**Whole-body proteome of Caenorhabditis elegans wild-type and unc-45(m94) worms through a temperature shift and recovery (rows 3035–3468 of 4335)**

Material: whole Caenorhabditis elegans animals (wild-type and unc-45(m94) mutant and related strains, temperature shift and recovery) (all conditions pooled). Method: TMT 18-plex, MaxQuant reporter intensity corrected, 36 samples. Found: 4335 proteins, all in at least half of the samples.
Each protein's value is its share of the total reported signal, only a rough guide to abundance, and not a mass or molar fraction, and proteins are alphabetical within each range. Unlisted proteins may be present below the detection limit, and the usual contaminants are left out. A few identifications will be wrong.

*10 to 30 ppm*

| symbol | accession | protein |
| --- | --- | --- |
| aakb-2 | Q9NAH7 | Association with the SNF1 complex (ASC) domain-containing protein |
| aatf-1 | Q9GUM5 | Protein BFR2 |
| abtm-1 | G4SRS5 | Iron-sulfur clusters transporter ABCB7, mitochondrial |
| acdh-8 | Q21243 | medium-chain acyl-CoA dehydrogenase |
| add-2 | Q20952 | Adducin-related protein 2 |
| adpr-1 | Q4W5Q8 | WD and tetratricopeptide repeats protein 1 |
| afd-1 | Q86NJ3 | Afadin |
| agt-1 | Q9U1Y0 | Methylated-DNA--protein-cysteine methyltransferase |
| alkb-8 | Q9U3P9 | Fe2OG dioxygenase domain-containing protein |
| aman-1 | Q20829 | Alpha-mannosidase |
| aman-2 | Q2PJ74 | Alpha-mannosidase |
| anat-1 | G4S185 | N-acetyltransferase domain-containing protein |
| aqp-7 | Q21473 | Aquaporin-9 |
| ascc-1 | A9Z1L6 | K Homology domain-containing protein |
| asp-8 | O16338 | Peptidase A1 domain-containing protein |
| B0205.8 | O61743 | TFG domain-containing protein |
| B0464.9 | Q9BIB3 | Probable protein phosphatase methylesterase 1 |
| bath-40 | Q9NF14 | BTB and MATH domain-containing protein 40 |
| bcas-2 | Q22417 | Pre-mRNA-splicing factor SPF27 |
| bec-1 | Q22592 | Beclin homolog |
| bet-2 | Q20947 | Bromo domain-containing protein |
| bli-4 | P51559 | Endoprotease bli-4 |
| bub-1 | Q21776 | Mitotic checkpoint serine/threonine-protein kinase bub-1 |
| C01A2.4 | O02208 | Charged multivesicular body protein 2b |
| C01G5.5 | Q17568 | NADP-dependent oxidoreductase domain-containing protein |
| C01H6.4 | Q17585 | Flavin-containing monooxygenase |
| C05D11.5 | Q11185 | Putative hydroxypyruvate isomerase |
| C06A12.3 | D3YT88 | GSKIP domain-containing protein |
| C06E1.9 | P34304 | Uncharacterized protein C06E1.9 |
| C08F8.9 | Q7YX96 | Uncharacterized protein |
| C10G8.8 | H2KYP5 | HABP4_PAI-RBP1 domain-containing protein |
| C14B9.10 | Q8MNV8 | Complex III subunit 9 |
| C14C6.2 | O44675 | ShKT domain-containing protein |
| C16A3.6 | Q18035 | Protein MAK16 homolog |
| C18D11.3 | Q9XTZ3 | Fcf2 domain-containing protein |
| C18H9.6 | Q09238 | Uncharacterized protein C18H9.6 |
| C25A1.20 | E2JL03 | Proteasome assembly chaperone 3 |
| C29F7.1 | O17620 | CHK kinase-like domain-containing protein |
| C30F12.5 | H2KZ48 | AbLIM_anchor domain-containing protein |
| C33A12.3 | Q18357 | UPF0462 protein C4orf33 homolog |
| C34E10.12 | A0A2R8F5N2 | CHCH domain-containing protein |
| C37H5.13 | Q95Q68 | Acyl-coenzyme A thioesterase 8 |
| C37H5.5 | P91136 | Nucleolar complex protein 3 homolog |
| C44H4.4 | G5EE16 | Chorein N-terminal domain-containing protein |
| C46C2.5 | Q9U3M0 | DUF19 domain-containing protein |
| C47E8.4 | Q18691 | Protein FAM50 homolog |
| C49C8.5 | Q18705 | Fibrinogen C-terminal domain-containing protein |
| C50F4.1 | Q18739 | CHK kinase-like domain-containing protein |
| C50F4.16 | Q95ZW9 | Uridine diphosphate glucose pyrophosphatase NUDT14 |
| C53B7.2 | Q18805 | TIL domain-containing protein |
| C55A6.3 | P90778 | DeHydrogenases, Short chain |
| C56G2.3 | Q09287 | Uncharacterized protein C56G2.3 |
| cacn-1 | G5EG14 | Splicing factor Cactin |
| cbp-3 | Q7JMS5 | histone acetyltransferase |
| cdr-2 | G5ECX9 | CaDmium Responsive |
| CELE_D1022.4 | Q18926 | Dienelactone hydrolase domain-containing protein |
| CELE_D1086.8 | Q7YX57 | T20D4.11-like domain-containing protein |
| CELE_D2005.4 | Q93410 | TPR_REGION domain-containing protein |
| CELE_F01F1.2 | Q19093 | COX assembly mitochondrial protein |
| CELE_F02E9.1 | O01314 | Vacuolar ATPase assembly protein VMA22 |
| CELE_F07B7.2 | G5ECF6 | Retrotransposon protein |
| CELE_F07F6.8 | Q8WQF7 | Apolipoprotein L3-like |
| CELE_F09E5.11 | Q19259 | Transmembrane protein 199 |
| CELE_F10E9.11 | Q95QL6 | rRNA-processing protein FYV7 |
| CELE_F14D7.12 | A4UVK9 | ACB domain-containing protein |
| CELE_F15E6.6 | O61198 | Xanthine dehydrogenase |
| CELE_F18A1.7 | Q19536 | Chondroitin proteoglycan 4 domain-containing protein |
| CELE_F20D6.5 | Q19647 | CHK kinase-like domain-containing protein |
| CELE_F25D1.5 | Q19774 | DeHydrogenases, Short chain |
| CELE_F26F4.2 | Q19823 | PDZ domain-containing protein |
| CELE_F30H5.3 | Q09983 | BPTI/Kunitz inhibitor domain-containing protein |
| CELE_F31D4.2 | O45417 | Sugar phosphate phosphatase |
| CELE_F32A11.1 | O62198 | Mitochondrial import inner membrane translocase subunit Tim21 |
| CELE_F32D8.4 | Q19965 | PIH1 N-terminal domain-containing protein |
| CELE_F32H2.10 | Q95QH1 | Integrator complex subunit 1 R4 domain-containing protein |
| CELE_F32H2.7 | O17859 | Coiled-coil domain-containing protein |
| CELE_F33C8.4 | Q17680 | KIF-binding protein |
| CELE_F35F10.1 | Q9GYT3 | PAW domain-containing protein |
| CELE_F35H10.6 | Q20070 | Spindle and kinetochore-associated protein 2 |
| CELE_F40E10.5 | Q20202 | DUF148 domain-containing protein |
| CELE_F42A6.6 | U4PBW7 | Hikeshi-like domain-containing protein |
| CELE_F43C9.2 | A0A2K5AU04 | EF-hand domain-containing protein |
| CELE_F46B6.6 | Q20447 | Tr-type G domain-containing protein |
| CELE_F46F11.7 | P91307 | Tenascin |
| CELE_F49C12.15 | G5EEX7 | Serine/arginine repetitive matrix protein 2-like |
| CELE_F53A3.7 | Q9TXQ4 | DNL-type domain-containing protein |
| CELE_F54D5.3 | Q20769 | NIM-2 protein |
| CELE_F54F7.3 | Q20790 | DUF19 domain-containing protein |
| CELE_F56B3.11 | Q9TXR7 | Mitochondrial import inner membrane translocase subunit Tim21 |
| CELE_F56C9.6 | H2KY87 | ZM domain-containing protein |
| CELE_F56D5.6 | I2HAJ8 | Dentin sialophosphoprotein-like |
| CELE_F58E6.13 | F5GUB1 | DDE_Tnp_Tn3 domain-containing protein |
| CELE_H11E01.3 | A0A5E4M3B1 | Serine-rich adhesin for platelets |
| CELE_K04F10.7 | O44772 | Protein FAM76A |
| CELE_K07C5.3 | Q21275 | PARP-type domain-containing protein |
| CELE_K08B12.1 | O01584 | Fungal lipase-type domain-containing protein |
| CELE_K11H12.8 | P91373 | Growth hormone-inducible transmembrane protein |
| CELE_M04F3.4 | Q95Y96 | EF-hand domain-containing protein |
| CELE_R04F11.5 | Q8WQD7 | Mitochondrial import inner membrane translocase subunit Tim29 |
| CELE_R31.2 | Q22015 | ANK_REP_REGION domain-containing protein |
| CELE_R57.2 | P91405 | Domain of unknown function DB domain-containing protein |
| CELE_T01C3.2 | Q22056 | Transcription and mRNA export factor ENY2 |
| CELE_T05F1.2 | Q9XUR4 | F-box associated domain-containing protein |
| CELE_T07C4.3 | Q22290 | ANK_REP_REGION domain-containing protein |
| CELE_T10B11.6 | Q9TZH8 | Transmembrane protein 53 |
| CELE_T16G1.7 | Q9U368 | CHK kinase-like domain-containing protein |
| CELE_T23F2.2 | A0A5E4LZM9 | GRIP domain-containing protein |
| CELE_T23G7.3 | Q22705 | G-patch domain-containing protein |
| CELE_T26A8.4 | Q22805 | C3H1-type domain-containing protein |
| CELE_T27A3.5 | P91498 | Protein-tyrosine-phosphatase |
| CELE_VC5.2 | Q9TYU4 | Laminin EGF-like domain-containing protein |
| CELE_W01A11.1 | Q23068 | Epoxide hydrolase |
| CELE_W06B4.2 | Q23195 | N-acetyl-D-glucosamine kinase |
| CELE_Y17G7B.17 | Q9XXH7 | Myeloid leukemia factor |
| CELE_Y39B6A.1 | Q9NES7 | Histidine-rich glycoprotein-like |
| CELE_Y40C5A.4 | W6RTL8 | GP-PDE domain-containing protein |
| CELE_Y41C4A.9 | Q9U2I4 | Digestive organ expansion factor homolog |
| CELE_Y41E3.7 | O62444 | Golgi resident protein GCP60 |
| CELE_Y45G5AM.3 | Q9GUI8 | FBA_2 domain-containing protein |
| CELE_Y47D9A.1 | Q9N4V3 | Nucleotidyl transferase domain-containing protein |
| CELE_Y47G6A.9 | Q9N3T3 | DNA-directed RNA polymerase III subunit |
| CELE_Y49F6B.2 | Q9N4U1 | Fcf2 pre-rRNA processing C-terminal domain-containing protein |
| CELE_Y50D4A.4 | Q95Y58 | Mic1 domain-containing protein |
| CELE_Y54E2A.4 | Q9XWI1 | Activating signal cointegrator 1 complex subunit 3 |
| CELE_Y55B1AR.2 | A0A679L8V4 | Flocculation protein FLO11 |
| CELE_Y55F3AM.9 | U4PEI7 | Ubiquitin carboxyl-terminal hydrolase |
| CELE_Y55F3AR.2 | Q9N357 | Thioredoxin domain-containing protein |
| CELE_Y55F3BR.1 | Q9N341 | ATP-dependent RNA helicase DDX1 |
| CELE_Y57A10A.13 | Q9NA69 | 3'-5' exonuclease domain-containing protein |
| CELE_Y66D12A.8 | G2HK16 | STING ER exit protein |
| CELE_Y67H2A.7 | Q95PY9 | Peptidase M3A/M3B catalytic domain-containing protein |
| CELE_Y69A2AR.19 | Q95XJ2 | Protein-tyrosine-phosphatase |
| CELE_Y71F9AR.4 | A4UZ35 | BON domain-containing protein |
| CELE_Y71H2AM.1 | Q9BL28 | N(6)-L-threonylcarbamoyladenine synthase |
| CELE_Y71H2AM.6 | Q9BL36 | DNA/pantothenate metabolism flavoprotein C-terminal domain-containing protein |
| CELE_Y71H2B.4 | Q9N4F0 | Lipoprotein |
| CELE_Y75B8A.24 | Q9XW63 | 1-phosphatidylinositol 4-kinase |
| CELE_Y94H6A.7 | A7WK41 | Low molecular weight phosphotyrosine protein phosphatase |
| CELE_ZC449.5 | Q23330 | Proteoglycan 4 |
| CELE_ZC477.3 | H2KZ70 | Coiled-coil domain-containing protein 51 |
| CELE_ZK1025.3 | Q9XXL6 | Methyltransferase FkbM domain-containing protein |
| CELE_ZK1248.5 | Q23414 | DUF1248 domain-containing protein |
| CELE_ZK1320.13 | Q5FC82 | Purkinje cell protein 4-like protein 1 |
| CELE_ZK228.3 | O46009 | YitH/HolE acetyltransferase (GNAT) domain-containing protein |
| CELE_ZK228.4 | K8FDY8 | YitH/HolE acetyltransferase (GNAT) domain-containing protein |
| CELE_ZK484.3 | O44895 | Histone H1 |
| CELE_ZK742.3 | Q23090 | NADH:flavin oxidoreductase/NADH oxidase N-terminal domain-containing protein |
| cest-17 | Q21266 | Carboxylic ester hydrolase |
| chpf-1 | Q23643 | EF-hand domain-containing protein |
| chtb-1 | P34504 | Chitin binding domain (ChtBD2) containing chtb-1 |
| ckc-1 | Q86MJ6 | ethanolamine kinase |
| cku-70 | Q9U2D2 | Ku domain-containing protein |
| clec-209 | G5EBG4 | C-type lectin domain-containing protein |
| clec-218 | Q4W528 | C-type lectin domain-containing protein |
| clec-5 | Q18492 | Deleted in malignant brain tumors 1 protein-like |
| clec-50 | Q9XUL7 | C-type lectin domain-containing protein |
| cogc-8 | O44502 | Conserved oligomeric Golgi complex subunit 8 |
| col-184 | I2HA94 | Nematode cuticle collagen N-terminal domain-containing protein |
| col-38 | Q20754 | Cuticle collagen 38 |
| col-49 | O44989 | Cuticle collagen 49 |
| col-88 | O44904 | Nematode cuticle collagen N-terminal domain-containing protein |
| cox-11 | S6F574 | Cytochrome c oxidase assembly protein COX11, mitochondrial |
| cpin-1 | Q20166 | Amidohydrolase-related domain-containing protein |
| cpna-1 | H2KYS8 | Copine family protein 1 |
| cpsf-3 | Q95PY8 | Cleavage and polyadenylation specificity factor subunit 3 |
| ctb-1 | P24890 | Cytochrome b |
| ctf-4 | Q19520 | WDHD1/CFT4 second beta-propeller domain-containing protein |
| cup-2 | Q93561 | Derlin-1 |
| cyk-4 | Q9XUS9 | Rac GTPase-activating protein 1 |
| cyk-7 | P34325 | Cytokinesis defective protein 7 |
| cyld-1 | H2L265 | ubiquitinyl hydrolase 1 |
| cyn-16 | Q9XXI7 | Spliceosome-associated protein CWC27 homolog |
| cyp-13A5 | Q27514 | Putative cytochrome P450 CYP13A5 |
| cytb-5.1 | Q93315 | Cytochrome b5 |
| daf-25 | Q9N3Q8 | Dauer abnormal formation protein 25 |
| dao-4 | Q23262 | Protein dao-4 |
| dgn-1 | Q22629 | Dystroglycan 1 |
| dhcr-24 | O17397 | Delta(24)-sterol reductase homolog dhcr-24 |
| dhp-2 | Q18677 | Dihydropyrimidinase 2 |
| dhs-15 | Q9N5G1 | DeHydrogenases, Short chain |
| dhs-23 | O45709 | DeHydrogenases, Short chain |
| dhs-30 | Q65ZI3 | Rhodanese domain-containing protein |
| dnj-15 | Q21324 | J domain-containing protein |
| dnj-27 | Q9XWE1 | DnaJ homolog subfamily C member 10 |
| dnj-30 | Q95Y44 | J domain-containing protein |
| dod-18 | Q18851 | Nucleotide PPase |
| dpl-1 | Q22703 | Transcription factor dpl-1 |
| dpy-27 | P48996 | Chromosome condensation protein dpy-27 |
| dpy-28 | Q9U2M1 | Condensin complex subunit 1 |
| dpy-5 | P91285 | Cuticle collagen dpy-5 |
| drh-1 | V6CIX1 | Helicase ATP-binding domain-containing protein |
| dsbn-1 | Q9XWQ1 | Dysbindin protein homolog |
| dus-2 | Q9XWJ9 | DRBM domain-containing protein |
| dys-1 | Q9TW65 | Dystrophin-1 |
| E02H1.6 | Q09527 | Adenylate kinase isoenzyme 6 homolog |
| eak-7 | Q21342 | MTOR-associated protein MEAK7 |
| efk-1 | O01991 | Eukaryotic elongation factor 2 kinase |
| ego-1 | G5EBQ3 | RNA-directed RNA polymerase |
| elo-6 | Q20303 | Long chain fatty acid elongase 6 |
| elpc-3 | Q23651 | Elongator complex protein 3 |
| elpc-4 | Q18195 | Elongator complex protein 4 |
| emc-3 | Q9U1X6 | ER membrane protein complex subunit 3 |
| ergo-1 | O61931 | Piwi-like protein ergo-1 |
| erl-1 | A3QMC6 | Erlin |
| evl-14 | G5EC05 | Cnd1 domain-containing protein |
| evl-20 | Q19705 | ADP-ribosylation factor-like protein 2 |
| F10C2.4 | P90829 | DNA polymerase delta catalytic subunit |
| F52C9.3 | Q10123 | Uncharacterized protein F52C9.3 |
| F54C8.1 | P34439 | Probable 3-hydroxyacyl-CoA dehydrogenase F54C8.1 |
| F56F10.1 | P90893 | Putative serine protease F56F10.1 |
| far-6 | Q9XUB7 | Fatty-acid and retinol-binding protein 1 |
| far-7 | Q9TZ51 | Fatty Acid/Retinol binding protein |
| fard-1 | Q9TZL9 | Fatty acyl-CoA reductase |
| fbxc-52 | O61206 | F-box C protein |
| fbxl-3 | Q09299 | Putative RNA-binding protein EEED8.10 |
| fce-1 | Q9XVE5 | CAAX prenyl protease 1 homolog |
| fdps-1 | O62336 | Farnesyl pyrophosphate synthase |
| fipp-1 | O16293 | Pre-mRNA polyadenylation factor Fip1 domain-containing protein |
| fis-2 | Q6AHP8 | FIS1-related protein fis-2 |
| fmi-1 | G5EDK5 | Cadherin EGF LAG seven-pass G-type receptor fmi-1 |
| frl-1 | Q9BL72 | GBD/FH3 domain-containing protein |
| fusm-2 | Q95Y73 | Mitochondrial elongation factor G2 |
| gcc-2 | P34562 | GRIP and coiled-coil domain-containing protein 2 |
| gei-17 | Q94361 | E3 SUMO-protein ligase gei-17 |
| gei-4 | H2L0F7 | BZIP domain-containing protein |
| ggtb-1 | P41992 | Probable geranylgeranyl transferase type-2 subunit beta |
| git-1 | Q19467 | Arf-GAP domain-containing protein |
| gly-5 | Q95ZJ1 | Polypeptide N-acetylgalactosaminyltransferase 5 |
| gop-3 | P46576 | SAM50-like protein gop-3 |
| gpcp-2 | Q10003 | Putative glycerophosphocholine phosphodiesterase GPCPD1 homolog 2 |
| grl-5 | Q9N3V3 | Ground-like domain-containing protein |
| gst-12 | Q93695 | glutathione transferase |
| gtf-2f2 | Q8MYM8 | General transcription factor IIF subunit 2 |
| gtl-1 | G5ECM4 | GTL-1 |
| H2KZ95 | H2KZ95 | Protein-tyrosine-phosphatase |
| haf-4 | V6CLE7 | ABC-type antigen peptide transporter |
| haf-9 | O44897 | ABC-type antigen peptide transporter |
| hda-5 | Q8I4I9 | Histone deacetylase domain-containing protein |
| heh-1 | O17271 | Putative protein heh-1 |
| hex-2 | G5EFL1 | beta-N-acetylhexosaminidase |
| hil-3 | Q19743 | Histone H1.3 |
| hmp-1 | P90947 | Alpha-catenin-like protein hmp-1 |
| hpo-40 | Q23647 | Hypersensitive to pore-forming toxin protein 40 |
| hrpc-1 | Q9TZI2 | RRM domain-containing protein |
| htp-1 | Q20305 | HORMA domain-containing protein |
| htp-3 | O01820 | HORMA domain-containing protein |
| I2HA90 | I2HA90 | Major sperm protein |
| ife-4 | Q22888 | Eukaryotic translation initiation factor 4E-4 |
| imb-2 | A0A131MBF9 | Importin N-terminal domain-containing protein |
| ipla-2 | Q20500 | Intracellular phospholipase A2 |
| itx-1 | A0A078BPJ4 | InTestinal NeureXin-like |
| kgb-1 | O44408 | GLH-binding kinase 1 |
| klp-18 | G5EBX0 | Kinesin-like protein |
| kola-1 | H2KZP5 | VWFA domain-containing protein |
| let-611 | Q8IG67 | DNA-directed RNA polymerase III subunit RPC3 |
| lgg-3 | Q10931 | Ubiquitin-like protein atg-12 |
| lim-8 | Q8MNT0 | PDZ domain-containing protein |
| lin-41 | Q9U489 | Protein lin-41 |
| lin-45 | Q07292 | Raf homolog serine/threonine-protein kinase |
| lin-5 | P45970 | Spindle apparatus protein lin-5 |
| lotr-1 | A5Z2T6 | HTH OST-type domain-containing protein |
| lpr-5 | Q23163 | LiPocalin-Related protein |
| lpr-6 | B6VQ73 | LiPocalin-Related protein |
| lron-7 | H2L0D5 | LRRCT domain-containing protein |
| lsm-5 | O18694 | U6 snRNA-associated Sm-like protein LSm5 |
| lsm-8 | Q95XD4 | U6 snRNA-associated Sm-like protein LSm8 |
| lys-7 | O16202 | Lysozyme-like protein 7 |
| mals-1 | P34523 | Uncharacterized protein K12H4.2 |
| maph-1.2 | A9UJN7 | Microtubule-associated protein futsch |
| marg-1 | H2KZY6 | Pharyngeal MARGginal cell marker |
| max-2 | G5EGQ3 | Serine/threonine-protein kinase max-2 |
| mcat-1 | Q8ITY6 | [acyl-carrier-protein] S-malonyltransferase |
| mct-6 | O17328 | Major facilitator superfamily (MFS) profile domain-containing protein |
| mdt-10 | P45966 | Mediator of RNA polymerase II transcription subunit 10 |
| mdt-22 | Q23679 | Mediator of RNA polymerase II transcription subunit 22 |
| mel-28 | Q18508 | Protein mel-28 |
| melo-1 | Q9U202 | RRM domain-containing protein |
| mip-1 | Q18509 | HTH OST-type domain-containing protein |
| miro-1 | Q94263 | Mitochondrial Rho GTPase 1 |
| mob-4 | P34349 | MOB-like protein phocein |
| moc-3 | O44510 | Adenylyltransferase and sulfurtransferase MOCS3 |
| mog-4 | O45244 | Probable pre-mRNA-splicing factor ATP-dependent RNA helicase mog-4 |
| mrpl-21 | Q6A575 | Large ribosomal subunit protein bL21m |
| mrps-16 | Q10129 | Small ribosomal subunit protein bS16m |
| mspn-1 | P54815 | Mitochondrial sorting homolog |
| mtl-2 | P17512 | Metallothionein-2 |
| mtpn-1 | Q18587 | ANK_REP_REGION domain-containing protein |
| nars-2 | Q95PZ8 | Aminoacyl-transfer RNA synthetases class-II family profile domain-containing protein |
| ndx-1 | O45830 | Putative nudix hydrolase 1 |
| ndx-9 | Q19427 | NAD-capped RNA hydrolase ndx-9 |
| nekl-3 | G5EFM9 | Serine/threonine-protein kinase nekl-3 |
| nex-2 | Q7JMT5 | Annexin |
| nfx-1 | Q18034 | Transcriptional repressor NF-X1 homolog |
| noca-1 | G5EEK3 | Non-centrosomal microtubule array protein 1 |
| npp-24 | Q09372 | Protein npp-24 |
| npp-4 | Q9XWK3 | Nucleoporin p58/p45 |
| nse-1 | P91501 | Phorbol-ester/DAG-type domain-containing protein |
| nspg-6 | Q20865 | DUF19 domain-containing protein |
| nsy-1 | Q21029 | Mitogen-activated protein kinase kinase kinase nsy-1 |
| ntl-4 | W6RRU8 | CCR4-NOT transcription complex subunit 4 |
| nuaf-1 | Q18726 | Probable complex I intermediate-associated protein 30, mitochondrial |
| nxnr-1 | Q9N3H9 | protein-disulfide reductase |
| obr-2 | Q93485 | Oxysterol-binding protein |
| ocrl-1 | O17590 | Rho-GAP domain-containing protein |
| odr-4 | Q8I7F8 | Odorant response abnormal protein 4 |
| ooc-5 | Q95NU5 | Torsin-like protein |
| otub-1 | Q9XVR6 | Ubiquitin thioesterase otubain-like |
| pad-1 | Q9XW10 | Protein pad-1 |
| parg-1 | Q867X0 | Poly(ADP-ribose) glycohydrolase 1 |
| pcp-1 | P34610 | Putative serine protease pcp-1 |
| pcp-4 | Q9GRV9 | Prolyl Carboxy Peptidase like |
| pde-2 | P30645 | Probable 3',5'-cyclic phosphodiesterase pde-2 |
| pes-4 | Q95Y67 | K Homology domain-containing protein |
| pes-7 | O17772 | Calponin-homology (CH) domain-containing protein |
| pezo-1 | A0A061ACU2 | Piezo-type mechanosensitive ion channel component 1 |
| pfkb-1.2 | Q21122 | 6-phosphofructo-2-kinase/fructose-2,6-bisphosphatase |
| plk-2 | Q9N2L7 | Serine/threonine-protein kinase plk-2 |
| pmp-1 | Q18597 | ABC transporter domain-containing protein |
| ppfr-1 | G5ECH5 | Serine/threonine-protein phosphatase 4 regulatory subunit 1 |
| ppfr-2 | P91198 | Protein Phosphatase Four Regulatory subunit |
| PRL-1 | G5EG43 |  |
| prmt-7 | Q9XW42 | Protein arginine N-methyltransferase 7 |
| prp-40 | P34600 | WW domain-containing protein ZK1098.1 |
| ptps-1 | O02058 | Putative 6-pyruvoyl tetrahydrobiopterin synthase |
| pugs-8 | O18156 | Cystatin domain-containing protein |
| pxn-2 | G5EG78 | Peroxidasin homolog pxn-2 |
| qua-1 | G5EC21 | Protein qua-1 |
| R107.2 | P32740 | ATP-dependent (S)-NAD(P)H-hydrate dehydratase |
| R10E11.5 | P34549 | Uncharacterized protein R10E11.5 |
| rab-14 | Q93874 | Ras-related protein Rab-14 |
| rab-18 | Q8MXS1 | Ras-related protein Rab-18 |
| rab-39 | Q18969 | Ras-related protein rab-39 |
| ras-2 | G5EGA7 | GTP binding protein |
| rbc-1 | A0A4V0INT8 | RAVE complex protein Rav1 C-terminal domain-containing protein |
| rbm-39 | Q8MXS6 | RRM domain-containing protein |
| rbm-5 | Q9GYS7 | RNA-binding protein 5 |
| rbm-7 | Q9XWV4 | RRM domain-containing protein |
| rbpl-1 | O62235 | E3 ubiquitin-protein ligase RBBP6 |
| rcs-1 | A8WFJ8 | RING-type domain-containing protein |
| rfc-3 | Q18547 | Replication factor C subunit 3 |
| rfc-4 | P53016 | Replication factor C subunit 4 |
| riok-2 | Q95Q34 | Serine/threonine-protein kinase RIO2 |
| rle-1 | O45962 | Regulation of longevity by E3 ubiquitin-protein ligase |
| rnh-1.3 | Q9XVE6 | RNase H type-1 domain-containing protein |
| rnp-8 | O61711 | RRM domain-containing protein |
| rpb-11 | Q9XVH6 | Probable DNA-directed RNA polymerase II subunit RPB11 |
| rpl-29 | O45226 | 60S ribosomal protein L29 |
| rpoa-12 | O17587 | DNA-directed RNA polymerase subunit |
| rsd-3 | Q18453 | ENTH domain-containing protein |
| rsd-6 | Q19491 | Tudor domain-containing protein |
| rsr-1 | O62185 | PWI domain-containing protein |
| rsr-2 | Q9U213 | SRRM2 protein homolog rsr-2 |
| sco-1 | Q17557 | Thioredoxin domain-containing protein |
| scpl-1 | Q8T3G2 | CTD small phosphatase-like protein 1 |
| scpl-4 | Q22647 | Mitochondrial import inner membrane translocase subunit TIM50 |
| sec-15 | Q18286 | Exocyst complex component 6 |
| sep-1 | G5ED39 | Separin homolog sep-1 |
| sepa-1 | G5EC37 | Protein sepa-1 |
| sgk-1 | Q2PJ68 | Serine/threonine-protein kinase sgk-1 |
| skr-18 | Q8WSN2 | Skp1-related protein |
| skr-7 | G5EDY3 | Skp1-related protein |
| smc-5 | Q18237 | Structural maintenance of chromosomes protein 5 |
| smr-1 | Q95Y51 | Tudor domain-containing protein |
| sna-2 | Q94050 | Small Nuclear RNA (snRNA) Associated protein |
| snrp-40.2 | O02097 | WD_REPEATS_REGION domain-containing protein |
| spex-3 | Q9BKX4 | Toxin |
| spr-2 | Q18240 | Suppressor of presenilin-2 |
| spt-4 | Q9TZ93 | Transcription elongation factor SPT4 |
| sptf-3 | Q9XW26 | Specificity protein transcription factor 3 |
| sptl-2 | Q20375 | Serine palmitoyltransferase 2 |
| src-1 | G5EE56 | Tyrosine protein-kinase src-1 |
| srlf-31 | Q23614 | SXP/RAL-2 family protein Ani s 5-like cation-binding domain-containing protein |
| srp-2 | O17365 | Serpin domain-containing protein |
| srp-6 | G5EFH4 | Serine or cysteine protease inhibitor |
| ssq-1 | Q21294 | Sperm-Specific family, class Q |
| stau-1 | Q94239 | DRBM domain-containing protein |
| sup-36 | Q94207 | SUPpressor |
| swsn-7 | Q09441 | SWI/SNF chromatin remodeling complex subunit swsn-7 |
| syp-4 | Q9N5K3 | Synaptonemal complex protein 4 |
| T01G9.2 | P34692 | PHAF1 protein T01G9.2 |
| T09B9.4 | Q09350 | Uncharacterized protein T09B9.4 |
| T19C3.3 | Q10009 | Uncharacterized protein T19C3.3 |
| tag-290 | Q20014 | BPTI/Kunitz inhibitor domain-containing protein |
| tag-307 | Q95PW5 | ApaG domain-containing protein |
| tag-353 | Q93559 | Ubiquitin-like domain-containing protein |
| tasp-1 | G5EF83 | TASPase homolog |
| tat-5 | G5EBH1 | Probable phospholipid-transporting ATPase tat-5 |
| tbc-17 | Q9U2D8 | Rab-GAP TBC domain-containing protein |
| tbc-2 | Q23419 | PH domain-containing protein |
| tbc-3 | O45434 | Rab-GAP TBC domain-containing protein |
| tcab-1 | Q8WQB4 | WD_REPEATS_REGION domain-containing protein |
| tftc-1 | U4PC56 | GTF3C1 extended winged-helix domain-containing protein |
| thn-2 | Q19876 | Pathogenesis-related protein 5-like |
| thum-1 | O61900 | THUMP domain-containing protein |
| timm-17B.1 | O44477 | Probable mitochondrial import inner membrane translocase subunit tim-17B.1 |
| tlk-1 | P34314 | Serine/threonine-protein kinase tousled-like 1 |
| tmed-10 | Q20546 | GOLD domain-containing protein |
| tofu-1 | O17608 | Schlafen-like protein 1 |
| tric-1B.1 | Q9NA75 | Trimeric intracellular cation channel type 1B.1 |
| trpp-11 | A0A131MD37 | Trafficking protein particle complex subunit 11 domain-containing protein |
| ttb-1 | O16991 | Transcription initiation factor IIB |
| ttr-27 | Q22032 | Transthyretin-like family protein |
| tut-1 | O76365 | Cytoplasmic tRNA 2-thiolation protein 1 |
| ufc-1 | Q03598 | Ubiquitin-fold modifier-conjugating enzyme 1 |
| ugt-21 | Q18361 | UDP-glucuronosyltransferase |
| unc-119 | Q10658 | Protein unc-119 |
| unc-16 | P34609 | JNK-interacting protein |
| unc-37 | O02482 | Transcription factor unc-37 |
| unc-59 | Q9U334 | Septin |
| unc-64 | O16000 | Syntaxin-1A homolog |
| unc-94 | O01479 | Tropomodulin |
| usp-39 | O44787 | Ubiquitin carboxyl-terminal hydrolase 39 |
| usp-48 | G5ECC7 | Ubiquitin carboxyl-terminal hydrolase usp-48 |
| vars-1 | Q23360 | valine--tRNA ligase |
| vav-1 | Q45FX5 | Protein vav-1 |
| vms-1 | P34511 | tRNA endonuclease vms-1 |
| vps-15 | Q23669 | non-specific serine/threonine protein kinase |
| vps-45 | H2KYN0 | Vacuolar protein sorting-associated protein 45 |
| W09C3.4 | P91529 | Probable DNA-directed RNA polymerase III subunit RPC6 |
| wdr-20 | D9N129 | WD repeat-containing protein 20 homolog |
| wip-1 | H2KZ22 | WH2 domain-containing protein |
| wrk-1 | H2KZN8 | Ig-like domain-containing protein |
| xpb-1 | Q95PZ4 | General transcription and DNA repair factor IIH helicase/translocase subunit XPB |
| Y73F4A.1 | Q9XWC2 | DOMON domain-containing protein Y73F4A.1 |
| Y92H12BL.1 | Q8MXQ7 | Threonylcarbamoyladenosine tRNA methylthiotransferase |
| Y92H12BR.3 | Q9BPN8 | Uncharacterized protein Y92H12BR.3 |
| ZC373.5 | Q23261 | Probable methylthioribulose-1-phosphate dehydratase |
| zen-4 | G5EC43 | Kinesin-like protein |
| zfp-3 | H2KZI3 | C3H1-type domain-containing protein |
| ZK643.5 | P30651 | Uncharacterized protein ZK643.5 |
| ZK688.5 | P34675 | Uncharacterized protein ZK688.5 |
| ZK795.3 | O62518 | Brix domain-containing protein ZK795.3 |
| znf-593 | Q9U239 | Zinc finger protein 593 homolog |
| znfx-1 | E9P860 | NFX1-type zinc finger-containing protein 1 homolog |